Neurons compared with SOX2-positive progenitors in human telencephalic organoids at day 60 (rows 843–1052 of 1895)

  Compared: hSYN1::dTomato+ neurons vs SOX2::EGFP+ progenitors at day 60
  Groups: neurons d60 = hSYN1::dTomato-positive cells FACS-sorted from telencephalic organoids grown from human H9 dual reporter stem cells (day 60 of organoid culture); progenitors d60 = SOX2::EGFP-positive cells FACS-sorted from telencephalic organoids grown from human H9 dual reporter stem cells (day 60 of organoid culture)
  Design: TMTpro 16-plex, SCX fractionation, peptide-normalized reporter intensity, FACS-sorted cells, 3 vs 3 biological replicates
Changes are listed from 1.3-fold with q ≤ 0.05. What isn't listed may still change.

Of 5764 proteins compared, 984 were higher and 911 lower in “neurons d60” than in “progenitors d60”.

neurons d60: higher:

| Symbol | Protein | Fold | Same direction in |
| --- | --- | --- | --- |
| NCBP2AS2 | Protein NCBP2AS2 | 1.6-fold | 3/3 |
| SS18L1 | Calcium-responsive transactivator | 1.6-fold | 3/3 |
| ATP6V1H | V-type proton ATPase subunit H | 1.6-fold | 3/3 |
| BCS1L | Mitochondrial chaperone BCS1 | 1.6-fold | 3/3 |
| DCLK1 | Serine/threonine-protein kinase DCLK1 | 1.6-fold | 3/3 |
| C1QBP | Complement component 1 Q subcomponent-binding protein, mitochondrial | 1.6-fold | 3/3 |
| KBTBD11 | Kelch repeat and BTB domain-containing protein 11 | 1.6-fold | 3/3 |
| NDUFB10 | NADH dehydrogenase [ubiquinone] 1 beta subcomplex subunit 10 | 1.6-fold | 3/3 |
| UCHL3 | Ubiquitin carboxyl-terminal hydrolase isozyme L3 | 1.6-fold | 3/3 |
| MECP2 | Methyl-CpG-binding protein 2 | 1.6-fold | 3/3 |
| ATP6V1D | V-type proton ATPase subunit D | 1.6-fold | 3/3 |
| COX17 | Cytochrome c oxidase copper chaperone | 1.6-fold | 3/3 |
| BAIAP2 | BAR/IMD domain-containing adapter protein 2 | 1.6-fold | 3/3 |
| TMCC1 | Transmembrane and coiled-coil domains protein 1 | 1.6-fold | 3/3 |
| GRIP1 | Glutamate receptor-interacting protein 1 | 1.6-fold | 3/3 |
| CLASP2 | CLIP-associating protein 2 | 1.6-fold | 3/3 |
| NDUFA5 | NADH dehydrogenase [ubiquinone] 1 alpha subcomplex subunit 5 | 1.6-fold | 3/3 |
| PIP4P1 | Type 1 phosphatidylinositol 4,5-bisphosphate 4-phosphatase | 1.6-fold | 3/3 |
| AP3M2 | AP-3 complex subunit mu-2 | 1.6-fold | 3/3 |
| NDUFS3 | NADH dehydrogenase [ubiquinone] iron-sulfur protein 3, mitochondrial | 1.6-fold | 3/3 |
| PACS1 | Phosphofurin acidic cluster sorting protein 1 | 1.6-fold | 3/3 |
| MICOS13 | MICOS complex subunit MIC13 | 1.6-fold | 3/3 |
| KHDRBS2 | KH domain-containing, RNA-binding, signal transduction-associated protein 2 | 1.6-fold | 3/3 |
| AIFM1 | Apoptosis-inducing factor 1, mitochondrial | 1.6-fold | 3/3 |
| HK1 | Hexokinase-1 | 1.6-fold | 3/3 |
| IRF2BPL | Probable E3 ubiquitin-protein ligase IRF2BPL | 1.6-fold | 3/3 |
| FUCA1 | Tissue alpha-L-fucosidase | 1.6-fold | 3/3 |
| ATP1B1 | Sodium/potassium-transporting ATPase subunit beta-1 | 1.6-fold | 3/3 |
| STMN3 | Stathmin-3 | 1.6-fold | 3/3 |
| SHOC2 | Leucine-rich repeat protein SHOC-2 | 1.6-fold | 3/3 |
| COA3 | Cytochrome c oxidase assembly factor 3 homolog, mitochondrial | 1.6-fold | 3/3 |
| G3BP2 | Ras GTPase-activating protein-binding protein 2 | 1.6-fold | 3/3 |
| SGTB | Small glutamine-rich tetratricopeptide repeat-containing protein beta | 1.6-fold | 3/3 |
| ZNF821 | Zinc finger protein 821 | 1.6-fold | 3/3 |
| RYBP | RING1 and YY1-binding protein | 1.6-fold | 3/3 |
| DDAH2 | Putative hydrolase DDAH2 | 1.6-fold | 3/3 |
| CAMK1D | Calcium/calmodulin-dependent protein kinase type 1D | 1.6-fold | 3/3 |
| MPC2 | Mitochondrial pyruvate carrier 2 | 1.6-fold | 3/3 |
| FHDC1 | FH2 domain-containing protein 1 | 1.5-fold | 3/3 |
| NME3 | Nucleoside diphosphate kinase 3 | 1.5-fold | 3/3 |
| SERINC1 | Serine incorporator 1 | 1.5-fold | 3/3 |
| ARHGAP32 | Rho GTPase-activating protein 32 | 1.5-fold | 3/3 |
| ME3 | NADP-dependent malic enzyme, mitochondrial | 1.5-fold | 3/3 |
| FAM107B | Protein FAM107B | 1.5-fold | 3/3 |
| CXADR | Coxsackievirus and adenovirus receptor | 1.5-fold | 3/3 |
| NDUFB6 | NADH dehydrogenase [ubiquinone] 1 beta subcomplex subunit 6 | 1.5-fold | 3/3 |
| DPP6 | A-type potassium channel modulatory protein DPP6 | 1.5-fold | 3/3 |
| KBTBD6 | Kelch repeat and BTB domain-containing protein 6 | 1.5-fold | 3/3 |
| SYNJ1 | Synaptojanin-1 | 1.5-fold | 3/3 |
| AGK | Acylglycerol kinase, mitochondrial | 1.5-fold | 3/3 |
| ACO2 | Aconitate hydratase, mitochondrial | 1.5-fold | 3/3 |
| CADPS | Calcium-dependent secretion activator 1 | 1.5-fold | 3/3 |
| FGF13 | Fibroblast growth factor 13 | 1.5-fold | 3/3 |
| EHBP1 | EH domain-binding protein 1 | 1.5-fold | 3/3 |
| OXCT1 | Succinyl-CoA:3-ketoacid coenzyme A transferase 1, mitochondrial | 1.5-fold | 3/3 |
| PIK3R2 | Phosphatidylinositol 3-kinase regulatory subunit beta | 1.5-fold | 3/3 |
| DYNC1LI1 | Cytoplasmic dynein 1 light intermediate chain 1 | 1.5-fold | 3/3 |
| RABGAP1L | Rab GTPase-activating protein 1-like | 1.5-fold | 3/3 |
| STX6 | Syntaxin-6 | 1.5-fold | 3/3 |
| ALDH2 | Aldehyde dehydrogenase, mitochondrial | 1.5-fold | 3/3 |
| ARHGAP23 | Rho GTPase-activating protein 23 | 1.5-fold | 3/3 |
| NIPSNAP3A | Protein NipSnap homolog 3A | 1.5-fold | 3/3 |
| SRCIN1 | SRC kinase signaling inhibitor 1 | 1.5-fold | 3/3 |
| NDUFS6 | NADH dehydrogenase [ubiquinone] iron-sulfur protein 6, mitochondrial | 1.5-fold | 3/3 |
| NDUFA7 | NADH dehydrogenase [ubiquinone] 1 alpha subcomplex subunit 7 | 1.5-fold | 3/3 |
| ITFG1 | T-cell immunomodulatory protein | 1.5-fold | 3/3 |
| SMPD1 | Sphingomyelin phosphodiesterase | 1.5-fold | 3/3 |
| ATP9A | Probable phospholipid-transporting ATPase IIA | 1.5-fold | 3/3 |
| BMPR2 | Bone morphogenetic protein receptor type-2 | 1.5-fold | 3/3 |
| NDUFS4 | NADH dehydrogenase [ubiquinone] iron-sulfur protein 4, mitochondrial | 1.5-fold | 3/3 |
| PTGES2 | Prostaglandin E synthase 2 | 1.5-fold | 3/3 |
| NDUFA8 | NADH dehydrogenase [ubiquinone] 1 alpha subcomplex subunit 8 | 1.5-fold | 3/3 |
| AKT3 | RAC-gamma serine/threonine-protein kinase | 1.5-fold | 3/3 |
| TP53BP1 | TP53-binding protein 1 | 1.5-fold | 3/3 |
| ZNF512B | Zinc finger protein 512B | 1.5-fold | 3/3 |
| SC5D | Lathosterol oxidase | 1.5-fold | 3/3 |
| JMJD6 | Bifunctional arginine demethylase and lysyl-hydroxylase JMJD6 | 1.5-fold | 3/3 |
| SLC12A9 | Solute carrier family 12 member 9 | 1.5-fold | 3/3 |
| LYSMD1 | LysM and putative peptidoglycan-binding domain-containing protein 1 | 1.5-fold | 3/3 |
| NDUFB9 | NADH dehydrogenase [ubiquinone] 1 beta subcomplex subunit 9 | 1.5-fold | 3/3 |
| GAA | Lysosomal alpha-glucosidase | 1.5-fold | 3/3 |
| VPS50 | Syndetin | 1.5-fold | 3/3 |
| VEZT | Vezatin | 1.5-fold | 3/3 |
| PFKM | ATP-dependent 6-phosphofructokinase, muscle type | 1.5-fold | 3/3 |
| AGPAT1 | 1-acyl-sn-glycerol-3-phosphate acyltransferase alpha | 1.5-fold | 3/3 |
| CYB5R1 | NADH-cytochrome b5 reductase 1 | 1.5-fold | 3/3 |
| PLD3 | 5'-3' exonuclease PLD3 | 1.5-fold | 3/3 |
| ABL2 | Tyrosine-protein kinase ABL2 | 1.5-fold | 3/3 |
| LRATD2 | Protein LRATD2 | 1.5-fold | 3/3 |
| LPIN2 | Phosphatidate phosphatase LPIN2 | 1.5-fold | 3/3 |
| PLCL2 | Inactive phospholipase C-like protein 2 | 1.5-fold | 3/3 |
| ADD2 | Beta-adducin | 1.5-fold | 3/3 |
| GBA2 | Non-lysosomal glucosylceramidase | 1.5-fold | 3/3 |
| CNRIP1 | CB1 cannabinoid receptor-interacting protein 1 | 1.5-fold | 3/3 |
| CYRIB | CYFIP-related Rac1 interactor B | 1.5-fold | 3/3 |
| KLC1 | Kinesin light chain 1 | 1.5-fold | 3/3 |
| GBA1 | Lysosomal acid glucosylceramidase | 1.5-fold | 3/3 |
| SLC25A53 | Solute carrier family 25 member 53 | 1.5-fold | 3/3 |
| NUCB2 | Nucleobindin-2 | 1.5-fold | 3/3 |
| CYFIP2 | Cytoplasmic FMR1-interacting protein 2 | 1.5-fold | 3/3 |
| NDUFA10 | NADH dehydrogenase [ubiquinone] 1 alpha subcomplex subunit 10, mitochondrial | 1.5-fold | 3/3 |
| KIF5A | Kinesin heavy chain isoform 5A | 1.5-fold | 3/3 |
| CCP110 | Centriolar coiled-coil protein of 110 kDa | 1.5-fold | 3/3 |
| COL1A1 | Collagen alpha-1(I) chain | 1.5-fold | 3/3 |
| CLVS2 | Clavesin-2 | 1.5-fold | 3/3 |

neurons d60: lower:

| Gene name | Protein name | Fold | Same direction in |
| --- | --- | --- | --- |
| RSU1 | Ras suppressor protein 1 | 1.6-fold | 3/3 |
| PPP1R17 | Protein phosphatase 1 regulatory subunit 17 | 1.6-fold | 3/3 |
| ADAM17 | Disintegrin and metalloproteinase domain-containing protein 17 | 1.6-fold | 3/3 |
| QPRT | Nicotinate-nucleotide pyrophosphorylase [carboxylating] | 1.6-fold | 3/3 |
| CNTFR | Ciliary neurotrophic factor receptor subunit alpha | 1.6-fold | 3/3 |
| CEP131 | Centrosomal protein of 131 kDa | 1.6-fold | 3/3 |
| SERPINB6 | Serpin B6 | 1.6-fold | 3/3 |
| VAT1L | Synaptic vesicle membrane protein VAT-1 homolog-like | 1.6-fold | 3/3 |
| TJAP1 | Tight junction-associated protein 1 | 1.6-fold | 3/3 |
| PSME2 | Proteasome activator complex subunit 2 | 1.6-fold | 3/3 |
| GPT2 | Alanine aminotransferase 2 | 1.6-fold | 3/3 |
| REPIN1 | DNA-binding protein REPIN1 | 1.6-fold | 3/3 |
| RAB29 | Ras-related protein Rab-7L1 | 1.6-fold | 3/3 |
| DHRS7 | Dehydrogenase/reductase SDR family member 7 | 1.6-fold | 3/3 |
| TP53BP2 | Apoptosis-stimulating of p53 protein 2 | 1.6-fold | 3/3 |
| DIMT1 | Dimethyladenosine transferase | 1.6-fold | 3/3 |
| PAICS | Bifunctional phosphoribosylaminoimidazole carboxylase/phosphoribosylaminoimidazole succinocarboxamide synthetase | 1.6-fold | 3/3 |
| ZNF608 | Zinc finger protein 608 | 1.6-fold | 3/3 |
| NSD2 | Histone-lysine N-methyltransferase NSD2 | 1.6-fold | 3/3 |
| HMGN2 | Non-histone chromosomal protein HMG-17 | 1.6-fold | 3/3 |
| CXXC5 | CXXC-type zinc finger protein 5 | 1.6-fold | 3/3 |
| HSDL2 | Hydroxysteroid dehydrogenase-like protein 2 | 1.6-fold | 3/3 |
| RRP15 | RRP15-like protein | 1.6-fold | 3/3 |
| CDKAL1 | Threonylcarbamoyladenosine tRNA methylthiotransferase | 1.6-fold | 3/3 |
| HMGB2 | High mobility group protein B2 | 1.6-fold | 3/3 |
| HK2 | Hexokinase-2 | 1.6-fold | 3/3 |
| RIDA | 2-iminobutanoate/2-iminopropanoate deaminase | 1.6-fold | 3/3 |
| TRIP10 | Cdc42-interacting protein 4 | 1.6-fold | 3/3 |
| ADNP2 | Activity-dependent neuroprotector homeobox protein 2 | 1.6-fold | 3/3 |
| GYG1 | Glycogenin-1 | 1.6-fold | 3/3 |
| GNAI2 | Guanine nucleotide-binding protein G(i) subunit alpha-2 | 1.6-fold | 3/3 |
| MPPED2 | Metallophosphoesterase MPPED2 | 1.6-fold | 3/3 |
| PEA15 | Astrocytic phosphoprotein PEA-15 | 1.6-fold | 3/3 |
| TUBG1 | Tubulin gamma-1 chain | 1.6-fold | 3/3 |
| RNASEH2C | Ribonuclease H2 subunit C | 1.6-fold | 3/3 |
| FERMT2 | Fermitin family homolog 2 | 1.6-fold | 3/3 |
| ASAP3 | Arf-GAP with SH3 domain, ANK repeat and PH domain-containing protein 3 | 1.6-fold | 3/3 |
| UNC119B | Protein unc-119 homolog B | 1.6-fold | 3/3 |
| CMBL | Carboxymethylenebutenolidase homolog | 1.6-fold | 3/3 |
| TOPBP1 | DNA topoisomerase 2-binding protein 1 | 1.6-fold | 3/3 |
| DNMT1 | DNA (cytosine-5)-methyltransferase 1 | 1.6-fold | 3/3 |
| SRI | Sorcin | 1.6-fold | 3/3 |
| CD81 | CD81 antigen | 1.6-fold | 3/3 |
| PRXL2B | Prostamide/prostaglandin F synthase | 1.6-fold | 3/3 |
| SYNM | Synemin | 1.6-fold | 3/3 |
| PBXIP1 | Pre-B-cell leukemia transcription factor-interacting protein 1 | 1.6-fold | 3/3 |
| CPNE2 | Copine-2 | 1.6-fold | 3/3 |
| CASP2 | Caspase-2 | 1.6-fold | 3/3 |
| DNAJB4 | DnaJ homolog subfamily B member 4 | 1.6-fold | 3/3 |
| DPF2 | Zinc finger protein ubi-d4 | 1.6-fold | 3/3 |
| WDR12 | Ribosome biogenesis protein WDR12 | 1.6-fold | 3/3 |
| CIAO2A | Cytosolic iron-sulfur assembly component 2A | 1.6-fold | 3/3 |
| STAG2 | Cohesin subunit SA-2 | 1.6-fold | 3/3 |
| MTHFD1 | C-1-tetrahydrofolate synthase, cytoplasmic | 1.6-fold | 3/3 |
| FLNB | Filamin-B | 1.6-fold | 3/3 |
| MTR | Methionine synthase | 1.6-fold | 3/3 |
| RNF114 | E3 ubiquitin-protein ligase RNF114 | 1.6-fold | 3/3 |
| RRP8 | Ribosomal RNA-processing protein 8 | 1.6-fold | 3/3 |
| ZNF423 | Zinc finger protein 423 | 1.6-fold | 3/3 |
| MARCKS | Myristoylated alanine-rich C-kinase substrate | 1.6-fold | 3/3 |
| CNP | 2',3'-cyclic-nucleotide 3'-phosphodiesterase | 1.6-fold | 3/3 |
| TDP1 | Tyrosyl-DNA phosphodiesterase 1 | 1.6-fold | 3/3 |
| XPC | DNA repair protein complementing XP-C cells | 1.6-fold | 3/3 |
| AMOTL2 | Angiomotin-like protein 2 | 1.6-fold | 3/3 |
| CAD | Multifunctional protein CAD | 1.6-fold | 3/3 |
| NEDD9 | Enhancer of filamentation 1 | 1.6-fold | 3/3 |
| ABCD3 | ATP-binding cassette sub-family D member 3 | 1.6-fold | 3/3 |
| UBXN4 | UBX domain-containing protein 4 | 1.6-fold | 3/3 |
| GLUL | Glutamine synthetase | 1.6-fold | 3/3 |
| SUFU | Suppressor of fused homolog | 1.6-fold | 3/3 |
| SMARCC1 | SWI/SNF complex subunit SMARCC1 | 1.6-fold | 3/3 |
| AFG2B | ATPase family gene 2 protein homolog B | 1.6-fold | 3/3 |
| PHF10 | PHD finger protein 10 | 1.6-fold | 3/3 |
| LZTFL1 | Leucine zipper transcription factor-like protein 1 | 1.6-fold | 3/3 |
| CENPC | Centromere protein C | 1.6-fold | 3/3 |
| ENO1 | Alpha-enolase | 1.6-fold | 3/3 |
| DOCK11 | Dedicator of cytokinesis protein 11 | 1.6-fold | 3/3 |
| RPA3 | Replication protein A 14 kDa subunit | 1.6-fold | 3/3 |
| CBFA2T2 | Protein CBFA2T2 | 1.6-fold | 3/3 |
| GNG12 | Guanine nucleotide-binding protein G(I)/G(S)/G(O) subunit gamma-12 | 1.6-fold | 3/3 |
| TBC1D15 | TBC1 domain family member 15 | 1.6-fold | 3/3 |
| ADK | Adenosine kinase | 1.6-fold | 3/3 |
| KEAP1 | Kelch-like ECH-associated protein 1 | 1.6-fold | 3/3 |
| DNAAF5 | Dynein axonemal assembly factor 5 | 1.6-fold | 3/3 |
| NUDT5 | ADP-sugar pyrophosphatase | 1.5-fold | 3/3 |
| MTTP | Microsomal triglyceride transfer protein large subunit | 1.5-fold | 3/3 |
| MIS12 | Protein MIS12 homolog | 1.5-fold | 3/3 |
| PCBP4 | Poly(rC)-binding protein 4 | 1.5-fold | 3/3 |
| ABCC4 | ATP-binding cassette sub-family C member 4 | 1.5-fold | 3/3 |
| KDM3B | Lysine-specific demethylase 3B | 1.5-fold | 3/3 |
| POU3F2 | POU domain, class 3, transcription factor 2 | 1.5-fold | 3/3 |
| NSMCE2 | E3 SUMO-protein ligase NSE2 | 1.5-fold | 3/3 |
| MRE11 | Double-strand break repair protein MRE11 | 1.5-fold | 3/3 |
| UBE2S | Ubiquitin-conjugating enzyme E2 S | 1.5-fold | 3/3 |
| DHX40 | Probable ATP-dependent RNA helicase DHX40 | 1.5-fold | 3/3 |
| PLEKHA5 | Pleckstrin homology domain-containing family A member 5 | 1.5-fold | 3/3 |
| RLIG1 | RNA ligase 1 | 1.5-fold | 3/3 |
| LIMA1 | LIM domain and actin-binding protein 1 | 1.5-fold | 3/3 |
| MDM1 | Nuclear protein MDM1 | 1.5-fold | 3/3 |
| NUBP1 | Cytosolic Fe-S cluster assembly factor NUBP1 | 1.5-fold | 3/3 |
| GTF2I | General transcription factor II-I | 1.5-fold | 3/3 |
| ARHGAP12 | Rho GTPase-activating protein 12 | 1.5-fold | 3/3 |
| PTK7 | Inactive tyrosine-protein kinase 7 | 1.5-fold | 3/3 |
| BTBD17 | BTB/POZ domain-containing protein 17 | 1.5-fold | 3/3 |
| ASF1A | Histone chaperone ASF1A | 1.5-fold | 3/3 |